# Gentisic acid

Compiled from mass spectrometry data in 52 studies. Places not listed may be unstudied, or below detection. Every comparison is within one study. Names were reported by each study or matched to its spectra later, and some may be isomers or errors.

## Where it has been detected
• blood plasma (Homo sapiens): 12 studies
• feces (Homo sapiens): 6 studies
• cecal contents (Mus musculus): 5 studies
• blood serum (Homo sapiens): 4 studies
• urine (Homo sapiens): 4 studies
• feces (microbial community with Homo sapiens): 4 studies
• blood plasma (Mus musculus): 3 studies
• feces (Mus musculus): 3 studies
• edible part (Cicer arietinum): 1 study
• edible part (Glycine max): 1 study
• blood serum (Homo sapiens with Plasmodium falciparum): 1 study
• saliva (Homo sapiens): 1 study
• intestinal lumen (Homo sapiens): 1 study
• stool (Homo sapiens): 1 study
• feces (Mus musculus with Bacteroides acidifaciens): 1 study
• cecal contents (Mus musculus with Clostridioides difficile): 1 study
• blood serum (Mus musculus): 1 study
• blood plasma (Mus musculus with Plasmodium chabaudi): 1 study
• kidney (Mus musculus): 1 study
• cecum (Mus musculus with Escherichia coli): 1 study
• cecum (Mus musculus): 1 study
• cecal contents (Mus musculus with Eggerthella lenta): 1 study
• large intestine contents (Mus musculus): 1 study
• large intestine contents (Mus musculus with Eggerthella lenta): 1 study
• small intestine contents (Mus musculus): 1 study
• small intestine contents (Mus musculus with Eggerthella lenta): 1 study
• colon mucosa (Mus musculus): 1 study
• liver (Mus musculus): 1 study
• stomach contents (Mus musculus): 1 study
• mid small intestine contents (Mus musculus): 1 study
• distal small intestine contents (Mus musculus): 1 study
• colon contents (Mus musculus): 1 study
• edible part (Olea europaea): 1 study
• heart (Rattus norvegicus): 1 study
• liver (Rattus norvegicus): 1 study
• urine (Rattus norvegicus): 1 study
• blood plasma (Rattus norvegicus): 1 study
• edible part (Solanum lycopersicum): 1 study
• tuber skin (Solanum tuberosum with Colletotrichum coccodes): 1 study
• liver (Sus scrofa): 1 study
• cecal contents (microbial community with Mus musculus): 1 study
• feces (microbial community with Mus musculus): 1 study

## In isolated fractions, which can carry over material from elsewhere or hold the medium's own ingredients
• leaf, apoplastic fluid (Arabidopsis thaliana): 1 study
• cultured cells, culture medium (Veillonella parvula): 1 study
• reactor water, culture medium (microbial community): 1 study

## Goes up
• mild COVID-19 vs SARS-CoV-2 negative — serum of patients tested for SARS-CoV-2 — 2× (n=17)
• Bacteroides acidifaciens colonization vs germ-free — feces of germ-free C57BL/6 mice — quantified only in B. acidifaciens (n=4)
• age 24 months vs birth — feces of infants and young children — 32× (n=40)
• Altered Schaedler Flora colonization vs germ-free — feces of adult C57BL/6 mice — 15× (n=7)
• specific-pathogen-free microbiota vs germ-free — feces of adult C57BL/6 mice — 34× (n=6)

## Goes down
• obesity without neuropathy vs lean controls — blood plasma of obese adults vs blood plasma of lean adults without neuropathy — 1.7× (n=43)
• high-dose glucagon infusion 71 h vs before infusion — blood plasma of healthy adults with overweight or obesity — 2.3× (n=10)
• LPS vs saline, 8 h after administration — blood plasma of lactating Holstein cows given a triglyceride infusion and fasted for 16 h — 2.3× (n=5)
• during COVID-19 vs before COVID-19 diagnosis — plasma of patients with COVID-19 — 2.3× (n=86)
• ozone vs air exposure, both on normal drinking water — serum of adult male C57BL/6J mice — 4.4× (n=8)
• antibiotic cocktail vs normal drinking water, both exposed to air — serum of adult male C57BL/6J mice — 5.7× (n=7)
• low-fiber purified diet vs chow, both with anti-PD-1 — serum of female C57BL/6J mice bearing subcutaneous tumors — 28× (n=8)
• high-fat diet (placebo water) vs chow diet — cecal contents of 129S1/SvImJ mice — 28× (n=4)
• high-fat diet (placebo water) vs chow diet — cecal contents of 129S6/SvEvTac mice — 14× (n=4)
• high-fat diet (placebo water) vs chow diet — cecal contents of C57BL/6J mice — 17× (n=3)
• 30 h after C. difficile challenge vs before challenge — cecal content of cefoperazone-treated adult C57BL/6 mice — 3.6× (n=7)
• restraint stress (collected 45 min later) vs naive — caecal contents of adult male colonized germ-free C57BL/6J mice — 2.7× (n=7)
• amoxicillin vs vehicle — luminal contents of the cecum of C57BL/6 mice — 8.9× (n=6)
• amoxicillin vs vehicle — luminal contents of the colon of C57BL/6 mice — 21× (n=5)
• amoxicillin vs vehicle — luminal contents of the distal small intestine of C57BL/6 mice — 3.1× (n=6)
• age 2 months vs birth — feces of infants and young children — 9.8× (n=40)
• amoxicillin vs vehicle — luminal contents of the mid small intestine of C57BL/6 mice — 2.5× (n=6)
• 2 weeks before death vs more than 12 weeks before death — urine of patients with lung cancer — 1.8× (n=18)